## Proteins of non-embryogenic Carica papaya callus [1-222 of 667]

Papaya callus unable to form somatic embryos was extracted whole in a urea–thiourea buffer. Its proteins were measured by label-free data-independent mass spectrometry. Non-embryogenic callus proliferates as undifferentiated tissue under auxin, here 2,4-D, without producing embryos.

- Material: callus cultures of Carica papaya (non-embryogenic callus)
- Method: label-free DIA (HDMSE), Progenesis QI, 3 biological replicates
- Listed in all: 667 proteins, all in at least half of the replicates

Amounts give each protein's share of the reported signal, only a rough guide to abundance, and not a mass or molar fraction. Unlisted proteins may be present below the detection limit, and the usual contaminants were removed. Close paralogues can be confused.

1. evm.model.supercontig_132.67 Germin-like protein [4.3%]
2. evm.model.supercontig_184.10 chitinase A [4%]
3. evm.model.supercontig_770.2 carbonic anhydrase 1 [2.1%]
4. evm.model.supercontig_12.208 Pathogenesis-related thaumatin superfamily [1.6%]
5. evm.model.supercontig_65.97 ATP synthase alpha beta family [1.5%]
6. evm.model.supercontig_119.99 Peroxidase superfamily [1.5%]
7. evm.model.supercontig_64.100 PDI-like 1-1 [1.3%]
8. evm.model.supercontig_25.192 alanine-2-oxoglutarate aminotransferase 2 [1.2%]
9. evm.model.supercontig_19.158 heavy chain [1.2%]
10. evm.model.supercontig_119.50 Aldolase superfamily [1.2%]
11. evm.model.supercontig_25.180 GDSL-like lipase acylhydrolase superfamily [1.1%]
12. evm.model.supercontig_12.106 Chaperone htpG family [1.1%]
13. evm.model.supercontig_131.66 Lactate malate dehydrogenase family [1%]
14. evm.model.supercontig_3.161 O-methyltransferase family [1%]
15. evm.model.supercontig_5.86 enolase 1 [1%]
16. evm.model.supercontig_48.152 calreticulin 1a [0.96%]
17. evm.model.supercontig_5.56 monodehydroascorbate reductase [0.9%]
18. evm.model.supercontig_157.46 S-adenosyl-L-homocysteine hydrolase [0.86%]
19. evm.TU.contig_30593.1 ascorbate peroxidase 1 [0.85%]
20. evm.model.supercontig_40.72 NADP-malic enzyme 3 [0.83%]
21. evm.model.supercontig_161.10 methionine synthase 2 [0.82%]
22. evm.model.supercontig_130.34 glyceraldehyde 3-phosphate dehydrogenase A subunit 2 [0.79%]
23. evm.model.supercontig_9.169 Phosphoglycerate 2,3-bisphosphoglycerate-independent [0.78%]
24. evm.model.supercontig_9.242 Late embryogenesis abundant group 2 [0.78%]
25. evm.model.supercontig_42.87 Peroxidase superfamily [0.77%]
26. evm.TU.contig_31827.1 Eukaryotic aspartyl protease family [0.77%]
27. evm.model.supercontig_82.65 sucrose synthase 1 [0.75%]
28. evm.model.supercontig_514.3 phosphoglycerate kinase [0.75%]
29. evm.model.supercontig_1095.2 Alpha-1,4-glucan- synthase family [0.74%]
30. evm.model.supercontig_62.156 circadian and RNA binding 1 [0.72%]
31. evm.model.supercontig_49.68 like zinc-binding dehydrogenase family [0.69%]
32. evm.model.supercontig_20.109 V1 subunit B [0.69%]
33. evm.model.supercontig_155.13 ATP synthase alpha beta family [0.68%]
34. evm.model.supercontig_6.53 Subtilase family [0.65%]
35. evm.model.supercontig_104.105 60S ribosomal L40-1 [0.64%]
36. evm.model.supercontig_178.21 UDP-glucose pyrophosphorylase 2 [0.63%]
37. evm.model.supercontig_59.98 peroxisomal 3-keto-acyl- thiolase 2 [0.63%]
38. evm.model.supercontig_43.24 N-terminal nucleophile aminohydrolases (Ntn hydrolases) superfamily [0.61%]
39. evm.model.supercontig_283.2 Lipase PLAT LH2 family [0.61%]
40. evm.model.supercontig_677.5 FAD-binding Berberine family [0.6%]
41. evm.model.supercontig_16.39 alpha beta-Hydrolases superfamily [0.6%]
42. evm.model.supercontig_10.53 HXXXD-type acyl-transferase family [0.55%]
43. evm.model.supercontig_106.86 D-3-phosphoglycerate dehydrogenase [0.54%]
44. evm.model.supercontig_13.219 glutamate dehydrogenase 2 [0.53%]
45. evm.model.supercontig_1476.2 pathogenesis-related 4 [0.53%]
46. evm.model.supercontig_38.67 Aldolase-type TIM barrel family [0.52%]
47. evm.model.supercontig_73.67 glutathione S-transferase TAU 8 [0.51%]
48. evm.model.supercontig_92.116 adenosine kinase 1 [0.51%]
49. evm.model.supercontig_69.54 DC1 domain-containing [0.5%]
50. evm.model.supercontig_9.297 pfkB-like carbohydrate kinase family [0.5%]
51. evm.model.supercontig_15.10 Heat shock 70 (Hsp 70) family [0.49%]
52. evm.model.supercontig_33.54 cytochrome family subfamily polypeptide 34 [0.49%]
53. evm.model.supercontig_42.86 Peroxidase superfamily [0.49%]
54. evm.model.supercontig_25.205 AAA-type ATPase family [0.48%]
55. evm.model.supercontig_3.274 enolase 1 [0.48%]
56. evm.model.supercontig_46.18 early nodulin 8 [0.47%]
57. evm.model.supercontig_10.255 phospholipase D alpha 1 [0.47%]
58. evm.model.supercontig_216.11 PDI-like 1-4 [0.47%]
59. evm.model.supercontig_70.14 6-phosphogluconate dehydrogenase family [0.47%]
60. evm.model.supercontig_200.20 UDP-glucosyl transferase 73B3 [0.46%]
61. evm.model.supercontig_6.191 thioredoxin H-type 1 [0.46%]
62. evm.model.supercontig_21.158 Granulin repeat cysteine protease family [0.45%]
63. evm.model.supercontig_1.410 triosephosphate isomerase [0.45%]
64. evm.model.supercontig_108.33 Glutaredoxin family [0.44%]
65. evm.model.supercontig_130.39 glucose-6-phosphate dehydrogenase 5 [0.44%]
66. evm.model.supercontig_68.26 heat shock 91 [0.39%]
67. evm.model.supercontig_59.67 chaperonin 60 beta [0.38%]
68. evm.model.supercontig_454.2 Mitochondrial glyco family [0.37%]
69. evm.model.supercontig_1516.1 Lipase PLAT LH2 family [0.36%]
70. evm.model.supercontig_70.24 Cystathionine beta-synthase (CBS) family [0.36%]
71. evm.model.supercontig_37.195 Class II aminoacyl-tRNA and biotin synthetases superfamily [0.36%]
72. evm.model.supercontig_26.177 Ras-related small GTP-binding family [0.36%]
73. evm.model.supercontig_50.111 4-hydroxyphenylpyruvate dioxygenase [0.35%]
74. evm.model.supercontig_178.15 cytosolic NADP+-dependent isocitrate dehydrogenase [0.35%]
75. evm.model.supercontig_146.65 lipoamide dehydrogenase 2 [0.35%]
76. evm.model.supercontig_9.201 glutathione S-transferase F4 [0.34%]
77. evm.model.supercontig_28.141 DEA(D H)-box RNA helicase family [0.34%]
78. evm.model.supercontig_46.155 Cytosol aminopeptidase family [0.33%]
79. evm.TU.contig_36671.1 annexin 8 [0.32%]
80. evm.model.supercontig_44.59 Lactate malate dehydrogenase family [0.31%]
81. evm.model.supercontig_193.5 60S acidic ribosomal family [0.31%]
82. evm.model.supercontig_64.164 Chaperone htpG family [0.31%]
83. evm.model.supercontig_14.210 Alpha-1,4-glucan- synthase family [0.3%]
84. evm.model.supercontig_26.84 Ribosomal S13 S18 family [0.29%]
85. evm.model.supercontig_56.24 [0.29%]
86. evm.model.supercontig_27.163 Quinone reductase family [0.28%]
87. evm.model.supercontig_116.34 pfkB-like carbohydrate kinase family [0.28%]
88. evm.model.supercontig_18.9 thioredoxin family [0.28%]
89. evm.model.supercontig_18.104 Transketolase [0.28%]
90. evm.model.supercontig_161.12 TCP-1 cpn60 chaperonin family [0.28%]
91. evm.model.supercontig_13.135 translation elongation factor EF1B ribosomal S6 family [0.28%]
92. evm.model.supercontig_22.47 Nucleoside diphosphate kinase family [0.28%]
93. evm.model.supercontig_12.146 FASCICLIN-like arabinogalactan 1 [0.27%]
94. evm.model.supercontig_13.23 Eukaryotic aspartyl protease family [0.27%]
95. evm.model.supercontig_120.1 O-Glycosyl hydrolases family 17 [0.26%]
96. evm.model.supercontig_113.23 ATP binding leucine-tRNA ligases aminoacyl-tRNA ligase [0.26%]
97. evm.model.supercontig_106.91 cinnamyl alcohol dehydrogenase 5 [0.25%]
98. evm.model.supercontig_34.208 Translation elongation factor EF1B ribosomal S6 family [0.25%]
99. evm.model.supercontig_14.163 Insulinase (Peptidase family M16) [0.25%]
100. evm.model.supercontig_203.3 beta-1,3-glucanase 1 [0.25%]
101. evm.model.supercontig_65.23 TCP-1 cpn60 chaperonin family [0.25%]
102. evm.model.supercontig_2.232 Phosphoglucomutase phosphomannomutase family [0.24%]
103. evm.model.supercontig_78.41 Insulinase (Peptidase family M16) [0.24%]
104. evm.model.supercontig_12.219 PLC-like phosphodiesterase family [0.24%]
105. evm.model.supercontig_5.103 Pyruvate kinase family [0.23%]
106. evm.model.supercontig_20.39 Heat shock 70 (Hsp 70) family [0.23%]
107. evm.TU.contig_30095.2 Polyketide cyclase dehydrase and lipid transport superfamily [0.23%]
108. evm.model.supercontig_179.17 general regulatory factor 3 [0.23%]
109. evm.model.supercontig_87.76 aconitase 1 [0.23%]
110. evm.model.supercontig_6.74 Auxin-responsive GH3 family [0.23%]
111. evm.model.supercontig_139.46 ascorbate peroxidase 1 [0.23%]
112. evm.model.supercontig_14.161 UDP-glucose 6-dehydrogenase family [0.22%]
113. evm.model.supercontig_755.2 mitochondrial HSO70 2 [0.22%]
114. evm.model.supercontig_532.4 aspartate aminotransferase 5 [0.22%]
115. evm.model.supercontig_104.57 Thioredoxin superfamily [0.22%]
116. evm.model.supercontig_65.85 fructose-bisphosphate aldolase 2 [0.22%]
117. evm.model.supercontig_30.65 plasma-membrane associated cation-binding 1 [0.22%]
118. evm.model.supercontig_2231.1 monodehydroascorbate reductase 6 [0.21%]
119. evm.model.supercontig_165.35 ATP citrate lyase (ACL) family [0.2%]
120. evm.model.supercontig_62.138 RAB GTPase homolog G3E [0.2%]
121. evm.model.supercontig_113.35 chloroplast heat shock 70-1 [0.2%]
122. evm.model.supercontig_8.73 Lactoylglutathione lyase glyoxalase I family [0.2%]
123. evm.TU.contig_39307.1 Sec14p-like phosphatidylinositol transfer family [0.2%]
124. evm.model.supercontig_602.2 Heat shock 70 (Hsp 70) family [0.19%]
125. evm.model.supercontig_51.110 TCP-1 cpn60 chaperonin family [0.19%]
126. evm.TU.contig_24967.5 Phosphofructokinase family [0.19%]
127. evm.model.supercontig_213.13 annexin 2 [0.19%]
128. evm.model.supercontig_75.103 Cystatin monellin superfamily [0.19%]
129. evm.model.supercontig_47.13 serine carboxypeptidase-like 51 [0.18%]
130. evm.model.supercontig_13.192 calreticulin 1a [0.18%]
131. evm.model.supercontig_250.7 Pectin lyase-like superfamily [0.18%]
132. evm.model.supercontig_67.81 NAD(P)-binding Rossmann-fold superfamily [0.18%]
133. evm.model.supercontig_123.56 Transketolase family [0.18%]
134. evm.model.supercontig_157.55 [0.18%]
135. evm.model.supercontig_58.133 Kunitz family trypsin and protease inhibitor [0.18%]
136. evm.model.supercontig_3.429 Transducin WD40 repeat-like superfamily [0.17%]
137. evm.model.supercontig_106.32 Dihydrolipoamide long form [0.17%]
138. evm.model.supercontig_25.29 Insulinase (Peptidase family M16) [0.17%]
139. evm.model.supercontig_1199.1 Dihydrolipoamide succinyltransferase [0.17%]
140. evm.model.supercontig_1377.1 [0.16%]
141. evm.model.supercontig_83.83 Tyrosine transaminase family [0.16%]
142. evm.model.supercontig_55.1 like zinc-binding alcohol dehydrogenase family [0.16%]
143. evm.model.supercontig_427.2 [0.16%]
144. evm.model.supercontig_117.61 cysteine synthase D2 [0.16%]
145. evm.TU.contig_40789.1 nucleosome assembly 1 2 [0.15%]
146. evm.model.supercontig_9.233 methylenetetrahydrofolate reductase 1 [0.15%]
147. evm.model.supercontig_309.3 phosphoglucose isomerase 1 [0.15%]
148. evm.model.supercontig_4842.1 annexin 8 [0.15%]
149. evm.model.supercontig_887.2 Pyruvate kinase family [0.15%]
150. evm.model.supercontig_36.169 general regulatory factor 2 [0.15%]
151. evm.model.supercontig_197.1 annexin 8 [0.15%]
152. evm.model.supercontig_189.5 Citrate synthase family [0.15%]
153. evm.model.supercontig_25.194 pectin methylesterase 3 [0.15%]
154. evm.model.supercontig_349.3 N-terminal nucleophile aminohydrolases (Ntn hydrolases) superfamily [0.15%]
155. evm.model.supercontig_245.17 delta subunit of Mt ATP synthase [0.15%]
156. evm.model.supercontig_122.20 6-phosphogluconate dehydrogenase family [0.15%]
157. evm.model.supercontig_80.38 aluminum induced with YGL and LRDR motifs [0.15%]
158. evm.model.supercontig_97.109 D-mannose binding lectin with Apple-like carbohydrate-binding domain-containing [0.14%]
159. evm.model.supercontig_26.234 SKU5 similar 5 [0.14%]
160. evm.model.supercontig_8.201 TCP-1 cpn60 chaperonin family [0.14%]
161. evm.model.supercontig_95.32 60S acidic ribosomal family [0.14%]
162. evm.model.supercontig_33.158 Nascent polypeptide-associated complex (NAC) alpha subunit family [0.14%]
163. evm.model.supercontig_69.55 Cysteine Histidine-rich C1 domain family [0.14%]
164. evm.model.supercontig_1105.3 isopentenyl diphosphate isomerase 1 [0.14%]
165. evm.model.supercontig_162.16 rotamase cyclophilin 2 [0.14%]
166. evm.model.supercontig_264.8 [0.13%]
167. evm.model.supercontig_16.40 alpha beta-Hydrolases superfamily [0.13%]
168. evm.model.supercontig_103.99 methionine synthase 2 [0.13%]
169. evm.model.supercontig_37.170 glycine-rich 2B [0.13%]
170. evm.model.supercontig_228.9 cystatin B [0.13%]
171. evm.model.supercontig_19.207 Ribosomal L10 family [0.13%]
172. evm.model.supercontig_128.61 ferrochelatase 1 [0.13%]
173. evm.model.supercontig_107.41 membrane-associated progesterone binding 3 [0.13%]
174. evm.model.supercontig_39.80 GDSL-like Lipase Acylhydrolase superfamily [0.13%]
175. evm.model.supercontig_62.96 Leghemoglobin-related [0.13%]
176. evm.model.supercontig_152.35 Eukaryotic aspartyl protease family [0.13%]
177. evm.model.supercontig_37.18 beta-galactosidase 3 [0.13%]
178. evm.model.supercontig_6.105 succinate dehydrogenase 1-1 [0.13%]
179. evm.model.supercontig_7.264 NAD(P)-linked oxidoreductase superfamily [0.13%]
180. evm.model.supercontig_2.431 Pleckstrin homology (PH) domain superfamily [0.13%]
181. evm.model.supercontig_39.91 D-3-phosphoglycerate dehydrogenase [0.13%]
182. evm.model.supercontig_20.137 SKU5 similar 5 [0.13%]
183. evm.model.supercontig_83.17 Agglutinin [0.12%]
184. evm.model.supercontig_32.93 aldehyde dehydrogenase 5F1 [0.12%]
185. evm.model.supercontig_33.166 NAD(P)-linked oxidoreductase superfamily [0.12%]
186. evm.model.supercontig_33.202 alpha-L-arabinofuranosidase 1 [0.12%]
187. evm.model.supercontig_94.58 glycine-rich RNA-binding 2 [0.12%]
188. evm.model.supercontig_12.222 Bifunctional inhibitor lipid-transfer seed storage 2S albumin superfamily [0.12%]
189. evm.model.supercontig_18.154 Calcium-dependent lipid-binding ( domain) family [0.12%]
190. evm.model.supercontig_117.87 NAD(P)-binding Rossmann-fold superfamily [0.12%]
191. evm.model.supercontig_16.196 delta(3,5),delta(2,4)-dienoyl- isomerase 1 [0.12%]
192. evm.model.supercontig_3.105 ARM repeat superfamily [0.12%]
193. evm.model.supercontig_1.364 actin depolymerizing factor 1 [0.12%]
194. evm.model.supercontig_179.27 allene oxide cyclase 4 [0.11%]
195. evm.TU.contig_37837.1 SEC14 cytosolic factor family phosphoglyceride transfer family [0.11%]
196. evm.TU.contig_26338.1 26S proteasome regulatory non-ATPase Rpn2 Psmd1 subunit [0.11%]
197. evm.model.supercontig_535.4 Pyridoxal phosphate (PLP)-dependent transferases superfamily [0.11%]
198. evm.model.supercontig_25.179 GDSL-like Lipase Acylhydrolase superfamily [0.11%]
199. evm.model.supercontig_2.74 tRNA synthetase class I ( M and V) family [0.11%]
200. evm.model.supercontig_170.16 Thiamine pyrophosphate dependent pyruvate decarboxylase family [0.11%]
201. evm.model.supercontig_147.19 Thioredoxin superfamily [0.11%]
202. evm.model.supercontig_25.174 40s ribosomal SA B [0.11%]
203. evm.model.supercontig_2639.1 Bifunctional inhibitor lipid-transfer seed storage 2S albumin superfamily [0.11%]
204. evm.model.supercontig_417.1 Coproporphyrinogen III oxidase [0.11%]
205. evm.model.supercontig_56.65 Adenine nucleotide alpha hydrolases-like superfamily [0.11%]
206. evm.model.supercontig_16.38 alpha beta-Hydrolases superfamily [0.11%]
207. evm.model.supercontig_72.4 MALE GAMETOPHYTE DEFECTIVE 1 [0.11%]
208. evm.model.supercontig_2.389 SUMO-activating enzyme 2 [0.11%]
209. evm.model.supercontig_540.2 NADPH:quinone oxidoreductase [0.11%]
210. evm.TU.contig_34892.1 FAD-binding Berberine family [0.1%]
211. evm.model.supercontig_190.9 UDP-XYL synthase 6 [0.1%]
212. evm.model.supercontig_1.344 ribosomal L23AB [0.1%]
213. evm.model.supercontig_124.36 aldehyde dehydrogenase 2B4 [0.1%]
214. evm.model.supercontig_423.5 Lactate malate dehydrogenase family [0.1%]
215. evm.model.supercontig_162.13 2-oxoglutarate E1 component [0.1%]
216. evm.model.supercontig_3368.2 glyoxalase bleomycin resistance dioxygenase superfamily [0.1%]
217. evm.model.supercontig_1008.1 NAD(P)-binding Rossmann-fold superfamily [0.1%]
218. evm.TU.contig_27001.2 CAP (Cysteine-rich secretory Antigen and Pathogenesis-related 1 ) superfamily [0.099%]
219. evm.model.supercontig_234.11 Leucine-rich repeat (LRR) family [0.099%]
220. evm.model.supercontig_78.33 profilin 1 [0.099%]
221. evm.model.supercontig_3.315 BCL-2-associated athanogene 7 [0.098%]
222. evm.model.supercontig_20.195 isocitrate dehydrogenase subunit 2 [0.098%]

A germin-like protein, chitinase A, a thaumatin-like pathogenesis-related protein and class III peroxidases rank near the top. Extracellular defence and cell wall proteins like these are typical of suspension and callus cultures. Glycolytic enzymes, mitochondrial ATP synthase and ER chaperones such as PDI and calreticulin are also prominent. Values are each protein's share of the total signal, not absolute amounts.